## TG 16:0_40:3

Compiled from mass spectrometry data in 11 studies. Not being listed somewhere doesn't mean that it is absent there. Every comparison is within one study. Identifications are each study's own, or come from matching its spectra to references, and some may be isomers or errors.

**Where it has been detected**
- blood plasma (Homo sapiens)	3 studies
- liver (Mus musculus)	2 studies
- umbilical cord blood plasma (Homo sapiens)	1 study
- MCF-7 cells (Homo sapiens)	1 study
- T-47D cells (Homo sapiens)	1 study
- A549 cells (Homo sapiens)	1 study
- T3M4 cells (Homo sapiens)	1 study
- bone marrow-derived macrophages (Mus musculus)	1 study
- liver tumor (Mus musculus)	1 study

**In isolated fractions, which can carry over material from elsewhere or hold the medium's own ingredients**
- SH-SY5Y cells, endolysosomes (Homo sapiens)	1 study

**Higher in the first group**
- acetylated LDL preload vs untreated [bone marrow-derived macrophages from male C57BL/6J mice]: 13-fold (n=4)
- TLR3 ligand (48 h) vs untreated [bone marrow-derived macrophages from male C57BL/6J mice]: 23-fold (n=4)
- TLR4 ligand (48 h) vs untreated [bone marrow-derived macrophages from male C57BL/6J mice]: 23-fold (n=4)
- TLR2 ligand (48 h) vs no ligand, both preloaded with acetylated LDL [bone marrow-derived macrophages from male C57BL/6J mice]: 1.6-fold (n=4); this study has 4 more such comparisons
- TLR3 ligand (24 h) vs untreated [bone marrow-derived macrophages differentiated in culture from C57BL/6J mice]: 3.8-fold (n=4)
- TLR4 ligand (24 h) vs untreated [bone marrow-derived macrophages differentiated in culture from C57BL/6J mice]: 2.9-fold (n=4)
- TLR3 ligand (48 h) vs untreated [bone marrow-derived macrophages differentiated in culture from C57BL/6J mice]: 22-fold (n=4)
- TLR4 ligand (48 h) vs untreated [bone marrow-derived macrophages differentiated in culture from C57BL/6J mice]: 11-fold (n=4)
- TLR7 ligand (48 h) vs untreated [bone marrow-derived macrophages differentiated in culture from C57BL/6J mice]: 2.2-fold (n=4)
- TLR3 ligand (48 h) vs untreated [bone marrow-derived macrophages from C57BL/6J mice]: 32-fold (n=4)
- TLR4 ligand (48 h) vs untreated [bone marrow-derived macrophages from C57BL/6J mice]: 12-fold (n=4)
- TLR7 ligand (48 h) vs untreated [bone marrow-derived macrophages from C57BL/6J mice]: 6.1-fold (n=4)
- TLR9 ligand (48 h) vs untreated [bone marrow-derived macrophages from C57BL/6J mice]: 2.5-fold (n=4)
- TLR4 ligand (48 h) vs untreated, in MyD88 knockout [bone marrow-derived macrophages from C57BL/6J mice]: 3.3-fold (n=4)
- interferon-gamma vs untreated [bone marrow-derived macrophages from C57BL/6J mice, wild-type]: 2.1-fold (n=4)
- TLR3 ligand vs untreated [bone marrow-derived macrophages from C57BL/6J mice, wild-type]: 13-fold (n=4)
- TLR4 ligand vs untreated [bone marrow-derived macrophages from C57BL/6J mice, wild-type]: 4.4-fold (n=4)
- TLR4 ligand plus interferon-gamma vs untreated [bone marrow-derived macrophages from C57BL/6J mice, wild-type]: 13-fold (n=4); this study has 2 more such comparisons
- high fat diet vs control diet, both PBS injected [liver of adult male C57BL/6N mice]: 6-fold (n=4)
- palbociclib (200 nM, 7 days) vs DMSO [human MCF-7 breast cancer cells]: 2.2-fold (n=4)
- giredestrant plus palbociclib (7 days) vs DMSO [human MCF-7 breast cancer cells]: 4.7-fold (n=4)

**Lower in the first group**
- giredestrant (1 nM, 7 days) vs DMSO [human T-47D breast cancer cells]: 1.6-fold (n=4)
- giredestrant plus palbociclib (7 days) vs DMSO [human T-47D breast cancer cells]: 2.5-fold (n=4)